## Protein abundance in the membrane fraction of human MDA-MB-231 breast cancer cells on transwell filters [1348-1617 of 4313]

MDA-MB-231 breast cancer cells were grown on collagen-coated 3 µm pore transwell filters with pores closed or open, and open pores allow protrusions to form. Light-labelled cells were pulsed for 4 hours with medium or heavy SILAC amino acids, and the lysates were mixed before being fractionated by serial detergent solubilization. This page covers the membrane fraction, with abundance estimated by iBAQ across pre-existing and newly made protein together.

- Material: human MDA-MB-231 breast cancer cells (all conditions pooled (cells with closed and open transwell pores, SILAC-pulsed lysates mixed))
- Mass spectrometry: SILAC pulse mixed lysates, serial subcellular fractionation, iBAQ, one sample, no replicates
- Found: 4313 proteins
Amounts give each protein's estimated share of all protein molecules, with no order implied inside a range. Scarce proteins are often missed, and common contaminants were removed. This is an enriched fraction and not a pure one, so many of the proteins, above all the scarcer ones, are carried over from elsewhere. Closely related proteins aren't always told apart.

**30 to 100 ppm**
gene_name	protein	annotated_in
ABHD14B	Putative protein-lysine deacylase ABHD14B	cytoplasm and nucleus
ABI1	Abl interactor 1	cytoplasm and nucleus
ACAT2	Acetyl-CoA acetyltransferase, cytosolic	cytoplasm and cytosol
ACBD5	Acyl-CoA-binding domain-containing protein 5	peroxisome
ACIN1	Apoptotic chromatin condensation inducer in the nucleus	nucleus and nucleoplasm
ACP6	Lysophosphatidic acid phosphatase type 6	mitochondrion
ACTR2	Actin-related protein 2	cytoplasm and cytoskeleton
ADAM8	Disintegrin and metalloproteinase domain-containing protein 8	membrane
ADH5	Alcohol dehydrogenase class-3	cytoplasm
AGFG1	Arf-GAP domain and FG repeat-containing protein 1	nucleus and cytoplasmic vesicle
ALDH6A1	Methylmalonate-semialdehyde/malonate-semialdehyde dehydrogenase [acylating], mitochondrial	mitochondrion
ALG1	Chitobiosyldiphosphodolichol beta-mannosyltransferase	endoplasmic reticulum
ALG2	Alpha-1,3/1,6-mannosyltransferase ALG2	endoplasmic reticulum
ANO10	Anoctamin-10	cell membrane
AP1M1	AP-1 complex subunit mu-1	Golgi and cytoplasmic vesicle
AP2A1	AP-2 complex subunit alpha-1	cell membrane and membrane
AP2B1	AP-2 complex subunit beta	cell membrane and membrane
APEH	Acylamino-acid-releasing enzyme	cytoplasm
ARFGAP1	ADP-ribosylation factor GTPase-activating protein 1	cytoplasm and Golgi
ARG2	Arginase-2, mitochondrial	mitochondrion
ARHGAP1	Rho GTPase-activating protein 1	cytoplasm
ARL6IP6	ADP-ribosylation factor-like protein 6-interacting protein 6	nucleus
ARMCX3	Armadillo repeat-containing X-linked protein 3	mitochondrion and cytoplasm
ATP2C1	Calcium-transporting ATPase type 2C member 1	Golgi
ATP5PF	ATP synthase peripheral stalk subunit F6, mitochondrial	mitochondrion
ATP6AP1	V-type proton ATPase subunit S1	endoplasmic reticulum and cytoplasmic vesicle
ATXN2L	Ataxin-2-like protein	membrane and cytoplasm
B4DLN1	Mitochondrial dicarboxylate carrier	
BCL10	B-cell lymphoma/leukemia 10	cytoplasm and perinuclear region
BCLAF1	Bcl-2-associated transcription factor 1	cytoplasm and nucleus
BRK1	Protein BRICK1	cytoplasm and cytoskeleton
BUB3	Mitotic checkpoint protein BUB3	nucleus and chromosome
C8orf82	UPF0598 protein C8orf82	
CAPRIN1	Caprin-1	cytoplasm and cytoplasmic ribonucleoprotein granule
CARHSP1	Calcium-regulated heat-stable protein 1	cytoplasm and p-body
CARM1	Histone-arginine methyltransferase CARM1	nucleus and cytoplasm
CCDC43	Coiled-coil domain-containing protein 43	
CHCHD6	MICOS complex subunit MIC25	mitochondrion
CHID1	Chitinase domain-containing protein 1	secreted and lysosome
CIAO1	Probable cytosolic iron-sulfur protein assembly protein CIAO1	cytoplasm
CLPTM1L	Lipid scramblase CLPTM1L	endoplasmic reticulum
CMC4	Cx9C motif-containing protein 4	mitochondrion
CNDP2	Cytosolic non-specific dipeptidase	cytoplasm
COA7	Cytochrome c oxidase assembly factor 7	mitochondrion
COPS3	COP9 signalosome complex subunit 3	cytoplasm and nucleus
COPS4	COP9 signalosome complex subunit 4	cytoplasm and nucleus
COPS8	COP9 signalosome complex subunit 8	cytoplasm and nucleus
CPNE3	Copine-3	nucleus and cytoplasm
CRTAP	Cartilage-associated protein	secreted and extracellular space
CSNK2A1	Casein kinase II subunit alpha	nucleus
DAZAP1	DAZ-associated protein 1	cytoplasm and nucleus
DCTN1	Dynactin subunit 1	cytoplasm and cytoskeleton
DDX5	Probable ATP-dependent RNA helicase DDX5	nucleus and nucleolus
DDX6	Probable ATP-dependent RNA helicase DDX6	cytoplasm and p-body
DECR1	2,4-dienoyl-CoA reductase [(3E)-enoyl-CoA-producing], mitochondrial	mitochondrion
DGLUCY	D-glutamate cyclase, mitochondrial	mitochondrion
DHRS7	Dehydrogenase/reductase SDR family member 7	endoplasmic reticulum
DMAC2	Distal membrane-arm assembly complex protein 2	mitochondrion
DNAJC10	DnaJ homolog subfamily C member 10	endoplasmic reticulum
DNAJC19	Mitochondrial import inner membrane translocase subunit TIM14	mitochondrion
DUSP3	Dual specificity protein phosphatase 3	nucleus and cytoplasm
ECE1	Endothelin-converting enzyme 1	cell membrane
ECSIT	Evolutionarily conserved signaling intermediate in Toll pathway, mitochondrial	cytoplasm and nucleus
EHBP1L1	EH domain-binding protein 1-like protein 1	endosome
EIF3E	Eukaryotic translation initiation factor 3 subunit E	cytoplasm and nucleus
EIF3F	Eukaryotic translation initiation factor 3 subunit F	cytoplasm
EIF3G	Eukaryotic translation initiation factor 3 subunit G	cytoplasm and nucleus
EIF4A3	Eukaryotic initiation factor 4A-III	nucleus and cytoplasm
EIF5	Eukaryotic translation initiation factor 5	cytoplasm
ENPP1	Ectonucleotide pyrophosphatase/phosphodiesterase family member 1	cell membrane and basolateral cell membrane
EPRS1	Bifunctional glutamate/proline--tRNA ligase	cytoplasm and cytosol
ERAL1	GTPase Era, mitochondrial	mitochondrion
ERAP1	Endoplasmic reticulum aminopeptidase 1	endoplasmic reticulum
EVA1A	Protein eva-1 homolog A	endoplasmic reticulum and lysosome
EXOSC5	Exosome complex component RRP46	nucleus and nucleolus
FAM114A1	Protein NOXP20	cytoplasm
FAM120A	Constitutive coactivator of PPAR-gamma-like protein 1	cytoplasm and cell membrane
FAM8A1	Protein FAM8A1	membrane
FDXR	NADPH:adrenodoxin oxidoreductase, mitochondrial	mitochondrion
FUS	RNA-binding protein FUS	nucleus
GET3	ATPase GET3	cytoplasm and endoplasmic reticulum
GFM1	Elongation factor G, mitochondrial	mitochondrion
GLIPR2	Golgi-associated plant pathogenesis-related protein 1	Golgi
GNA13	Guanine nucleotide-binding protein subunit alpha-13	cell membrane and melanosome
GNAO1	Guanine nucleotide-binding protein G(o) subunit alpha	cell membrane and membrane
GNG10/DNAJC25	Guanine nucleotide-binding protein G(I)/G(S)/G(O) subunit gamma-10	cell membrane
GNG11	Guanine nucleotide-binding protein G(I)/G(S)/G(O) subunit gamma-11	cell membrane
GOLGA2	Golgin subfamily A member 2	Golgi and endoplasmic reticulum
GPAT3	Glycerol-3-phosphate acyltransferase 3	endoplasmic reticulum
GRB2	Growth factor receptor-bound protein 2	nucleus and cytoplasm
GRPEL2	GrpE protein homolog 2, mitochondrial	mitochondrion
HARS1	Histidine--tRNA ligase, cytoplasmic	cytoplasm
HERPUD1	Homocysteine-responsive endoplasmic reticulum-resident ubiquitin-like domain member 1 protein	endoplasmic reticulum
HEXIM1	Protein HEXIM1	nucleus and cytoplasm
HNRNPA0	Heterogeneous nuclear ribonucleoprotein A0	nucleus
HNRNPH3	Heterogeneous nuclear ribonucleoprotein H3	nucleus
HSD17B11	Estradiol 17-beta-dehydrogenase 11	endoplasmic reticulum and lipid droplet
HSD17B12	Very-long-chain 3-oxoacyl-CoA reductase	endoplasmic reticulum
HSP90AB4P	Putative heat shock protein HSP 90-beta 4	cytoplasm
IARS1	Isoleucine--tRNA ligase, cytoplasmic	cytoplasm and cytosol
IDI1	Isopentenyl-diphosphate Delta-isomerase 1	peroxisome
IGF2BP2	Insulin-like growth factor 2 mRNA-binding protein 2	nucleus and cytoplasm
ILF3	Interleukin enhancer-binding factor 3	nucleus and nucleolus
IRGQ	Immunity-related GTPase family Q protein	lysosome and cytoplasmic vesicle
IST1	IST1 homolog	cytoplasmic vesicle and cytoplasm
ITPR3	Inositol 1,4,5-trisphosphate-gated calcium channel ITPR3	endoplasmic reticulum and cytoplasmic vesicle
KHDRBS1	KH domain-containing, RNA-binding, signal transduction-associated protein 1	nucleus and cytoplasm
KIFBP	KIF-binding protein	cytoplasm and cytoskeleton
KPNA1	Importin subunit alpha-5	cytoplasm and nucleus
LBR	Delta(14)-sterol reductase LBR	nucleus and endoplasmic reticulum
LMNB2	Lamin-B2	nucleus
LOXL2	Lysyl oxidase homolog 2	secreted and extracellular space
LTA4H	Leukotriene A-4 hydrolase	cytoplasm
LYPLAL1	Lysophospholipase-like protein 1	cytoplasm and cytosol
LZTFL1	Leucine zipper transcription factor-like protein 1	cytoplasm
MARCHF5	E3 ubiquitin-protein ligase MARCHF5	mitochondrion and endoplasmic reticulum
MCM2	DNA replication licensing factor MCM2	nucleus and chromosome
MCRIP1	Mapk-regulated corepressor-interacting protein 1	nucleus and cytoplasm
MRPL1	Large ribosomal subunit protein uL1m	mitochondrion
MRPL19	Large ribosomal subunit protein bL19m	mitochondrion
MRPL28	Large ribosomal subunit protein bL28m	mitochondrion
MRPL4	Large ribosomal subunit protein uL4m	mitochondrion
MRPL40	Large ribosomal subunit protein mL40	mitochondrion
MRPL44	Large ribosomal subunit protein mL44	mitochondrion
MRPS17	Small ribosomal subunit protein uS17m	mitochondrion
MRPS18A	Large ribosomal subunit protein mL66	mitochondrion
MRPS18B	Small ribosomal subunit protein mS40	mitochondrion
MTX1	Metaxin-1	membrane and mitochondrion
MTX2	Metaxin-2	mitochondrion
MVB12A	Multivesicular body subunit 12A	cytoplasm and nucleus
NAA50	N-alpha-acetyltransferase 50	cytoplasm and nucleus
NANS	N-acetylneuraminate-9-phosphate synthase	
NARS1	Asparagine--tRNA ligase, cytoplasmic	cytoplasm
NCAPH	Condensin complex subunit 2	nucleus and cytoplasm
NDUFA10	NADH dehydrogenase [ubiquinone] 1 alpha subcomplex subunit 10, mitochondrial	mitochondrion
NDUFB11	NADH dehydrogenase [ubiquinone] 1 beta subcomplex subunit 11, mitochondrial	mitochondrion
NDUFB4	NADH dehydrogenase [ubiquinone] 1 beta subcomplex subunit 4	mitochondrion
NDUFS7	NADH dehydrogenase [ubiquinone] iron-sulfur protein 7, mitochondrial	mitochondrion
NELFE	Negative elongation factor E	nucleus and chromosome
NOLC1	Nucleolar and coiled-body phosphoprotein 1	nucleus and nucleolus
NOMO1/NOMO2/NOMO3	BOS complex subunit NOMO1	endoplasmic reticulum
NUDT1	Oxidized purine nucleoside triphosphate hydrolase	cytoplasm and cytosol
NUP155	Nuclear pore complex protein Nup155	nucleus and nuclear pore complex
ORAI1	Calcium release-activated calcium channel protein 1	cell membrane and basolateral cell membrane
OSBP	Oxysterol-binding protein 1	cytoplasm and cytosol
OXCT1	Succinyl-CoA:3-ketoacid coenzyme A transferase 1, mitochondrial	mitochondrion
P4HA2	Prolyl 4-hydroxylase subunit alpha-2	endoplasmic reticulum
PBXIP1	Pre-B-cell leukemia transcription factor-interacting protein 1	cytoplasm and cytoskeleton
PI4K2A	Phosphatidylinositol 4-kinase type 2-alpha	Golgi and membrane raft
PIGS	GPI-anchor transamidase component PIGS	endoplasmic reticulum
PIGU	GPI-anchor transamidase component PIGU	endoplasmic reticulum
PITPNB	Phosphatidylinositol transfer protein beta isoform	Golgi and endoplasmic reticulum
POR	NADPH--cytochrome P450 reductase	endoplasmic reticulum
PPME1	Protein phosphatase methylesterase 1	
PPP1R8	Nuclear inhibitor of protein phosphatase 1	nucleus and cytoplasm
PPP5C	Serine/threonine-protein phosphatase 5	nucleus and cytoplasm
PQBP1	Polyglutamine-binding protein 1	nucleus and cytoplasmic granule
PREB	Guanine nucleotide-exchange factor SEC12	endoplasmic reticulum and nucleus
PRPF19	Pre-mRNA-processing factor 19	nucleus and nucleoplasm
PRXL2C	Peroxiredoxin-like 2C	
PSAP	Prosaposin	lysosome and secreted
PSMC5	26S proteasome regulatory subunit 8	cytoplasm and nucleus
PSMD12	26S proteasome non-ATPase regulatory subunit 12	
PSMD13	26S proteasome non-ATPase regulatory subunit 13	
PSMD14	26S proteasome non-ATPase regulatory subunit 14	
PSMD3	26S proteasome non-ATPase regulatory subunit 3	
PSME3IP1	PSME3-interacting protein	nucleus
PTDSS1	Phosphatidylserine synthase 1	endoplasmic reticulum
RAB3D	Ras-related protein Rab-3D	cell membrane
RAB5A	Ras-related protein Rab-5A	cell membrane and early endosome membrane
RAB9A	Ras-related protein Rab-9A	cell membrane and endoplasmic reticulum
RAP1A	Ras-related protein Rap-1A	cell membrane and cytoplasm
RAP2B	Ras-related protein Rap-2b	recycling endosome membrane
RARS1	Arginine--tRNA ligase, cytoplasmic	cytoplasm and cytosol
RBM39	RNA-binding protein 39	nucleus
RBMX	RNA-binding motif protein, X chromosome	nucleus
RCC1L	RCC1-like G exchanging factor-like protein	mitochondrion
RCC2	Protein RCC2	nucleus and nucleolus
RELA	Transcription factor p65	nucleus and cytoplasm
RFTN1	Raftlin	cell membrane and cytoplasm
RHOT2	Mitochondrial Rho GTPase 2	mitochondrion
RPL27A	Large ribosomal subunit protein uL15	cytoplasm
RPRD1A	Regulation of nuclear pre-mRNA domain-containing protein 1A	nucleus
RUFY1	RUN and FYVE domain-containing protein 1	early endosome membrane
SCCPDH	Saccharopine dehydrogenase-like oxidoreductase	
SCFD1	Sec1 family domain-containing protein 1	cytoplasm and endoplasmic reticulum
SCRIB	Protein scribble homolog	cell membrane and cell junction
SEC11A	Signal peptidase complex catalytic subunit SEC11A	endoplasmic reticulum
SEC24B	Protein transport protein Sec24B	cytoplasmic vesicle and copii-coated vesicle membrane
SEC24C	Protein transport protein Sec24C	cytoplasmic vesicle and copii-coated vesicle membrane
SEC61A1	Protein transport protein Sec61 subunit alpha isoform 1	endoplasmic reticulum
SEL1L	Protein sel-1 homolog 1	endoplasmic reticulum
SELENOK	Selenoprotein K	endoplasmic reticulum and cell membrane
SEPHS1	Selenide, water dikinase 1	cell membrane and nucleus
SEPTIN7	Septin-7	cytoplasm and chromosome
SERPINB1	Leukocyte elastase inhibitor	secreted and cytoplasm
SERPINB6	Serpin B6	cytoplasm
SERPINE1	Plasminogen activator inhibitor 1	secreted
SF3B3	Splicing factor 3B subunit 3	nucleus
SFXN4	Sideroflexin-4	mitochondrion
SLC27A4	Long-chain fatty acid transport protein 4	endoplasmic reticulum
SLC35E1	Solute carrier family 35 member E1	membrane
SLC38A1	Sodium-coupled neutral amino acid symporter 1	cell membrane
SMS	Spermine synthase	
SNRPC	U1 small nuclear ribonucleoprotein C	nucleus
SNX27	Sorting nexin-27	early endosome membrane and cytoplasm
SNX6	Sorting nexin-6	early endosome and early endosome membrane
SPTBN1	Spectrin beta chain, non-erythrocytic 1	cytoplasm and cytoskeleton
SRPK1	SRSF protein kinase 1	cytoplasm and nucleus
STAU1	Double-stranded RNA-binding protein Staufen homolog 1	cytoplasm and rough endoplasmic reticulum
STBD1	Starch-binding domain-containing protein 1	preautophagosomal structure membrane and endoplasmic reticulum
STK24	Serine/threonine-protein kinase 24	cytoplasm and nucleus
STRAP	Serine-threonine kinase receptor-associated protein	cytoplasm and nucleus
STT3A	Dolichyl-diphosphooligosaccharide--protein glycosyltransferase subunit STT3A	endoplasmic reticulum
STUB1	E3 ubiquitin-protein ligase CHIP	cytoplasm and nucleus
STX18	Syntaxin-18	endoplasmic reticulum and Golgi
STX4	Syntaxin-4	cell membrane and cell projection
SYAP1	Synapse-associated protein 1	cytoplasm and perinuclear region
SYNCRIP	Heterogeneous nuclear ribonucleoprotein Q	cytoplasm and microsome
SYNJ2BP	Synaptojanin-2-binding protein	mitochondrion
TACC1	Transforming acidic coiled-coil-containing protein 1	cytoplasm and nucleus
TBCC	Tubulin-specific chaperone C	cytoplasm
TES	Testin	cytoplasm and cell junction
TFB1M	Dimethyladenosine transferase 1, mitochondrial	mitochondrion
TGOLN2	Trans-Golgi network integral membrane protein 2	cell membrane and Golgi
THBS1	Thrombospondin-1	secreted and cell surface
TIMM22	Mitochondrial import inner membrane translocase subunit Tim22	mitochondrion
TIMP2	Metalloproteinase inhibitor 2	secreted
TIPRL	TIP41-like protein	cytoplasm
TJP2	Tight junction protein 2	cell junction and adherens junction
TMA7	Translation machinery-associated protein 7	
TMED1	Transmembrane emp24 domain-containing protein 1	cell membrane and endoplasmic reticulum
TMED5	Transmembrane emp24 domain-containing protein 5	endoplasmic reticulum and Golgi
TMEM106B	Transmembrane protein 106B	late endosome membrane and lysosome
TMEM160	Transmembrane protein 160	mitochondrion
TMEM30A	Cell cycle control protein 50A	membrane and cell membrane
TMEM59	Transmembrane protein 59	late endosome membrane and lysosome
TMF1	TATA element modulatory factor	cytoplasm and nucleus
TMPO	Lamina-associated polypeptide 2, isoform alpha	nucleus and chromosome
TNKS1BP1	182 kDa tankyrase-1-binding protein	nucleus and cytoplasm
TOMM6	Mitochondrial import receptor subunit TOM6 homolog	mitochondrion
TP53RK	EKC/KEOPS complex subunit TP53RK	cytoplasm and nucleus
TPP1	Tripeptidyl-peptidase 1	lysosome and melanosome
TRIP6	Thyroid receptor-interacting protein 6	cytoplasm and cytoskeleton
TSFM	Elongation factor Ts, mitochondrial	mitochondrion
TSG101	Tumor susceptibility gene 101 protein	cytoplasm and early endosome membrane
TSSC4	U5 small nuclear ribonucleoprotein TSSC4	nucleus and cytoplasm
TUBG1/TUBG2	Tubulin gamma-1 chain	cytoplasm and cytoskeleton
TWF2	Twinfilin-2	cytoplasm and cytoskeleton
TXLNA	Alpha-taxilin	
TXNDC9	Thioredoxin domain-containing protein 9	cytoplasm and nucleus
TXNRD1	Thioredoxin reductase 1, cytoplasmic	cytoplasm and nucleus
UBE2A	Ubiquitin-conjugating enzyme E2 A	late endosome and lysosome
UBE2G2	Ubiquitin-conjugating enzyme E2 G2	endoplasmic reticulum and lipid droplet
UFC1	Ubiquitin-fold modifier-conjugating enzyme 1	
UQCC2	Ubiquinol-cytochrome c reductase complex assembly factor 2	mitochondrion
UQCC4	Ubiquinol-cytochrome c reductase complex assembly factor 4	mitochondrion
USP14	Ubiquitin carboxyl-terminal hydrolase 14	cytoplasm and cell membrane
USP5	Ubiquitin carboxyl-terminal hydrolase 5	cytoplasm and stress granule
VARS1	Valine--tRNA ligase	
VBP1	Prefoldin subunit 3	cytoplasm and nucleus
VKORC1L1	Vitamin K epoxide reductase complex subunit 1-like protein 1	endoplasmic reticulum
WARS2	Tryptophan--tRNA ligase, mitochondrial	mitochondrion
WASF2	Actin-binding protein WASF2	cytoplasm and cytoskeleton
WDR5	WD repeat-containing protein 5	nucleus
WDR55	WD repeat-containing protein 55	nucleus and nucleolus
WFS1	Wolframin	endoplasmic reticulum and cytoplasmic vesicle
YME1L1	ATP-dependent zinc metalloprotease YME1L1	mitochondrion
YTHDF2	YTH domain-containing family protein 2	cytoplasm and cytosol
ZPR1	Zinc finger protein ZPR1	nucleus and nucleolus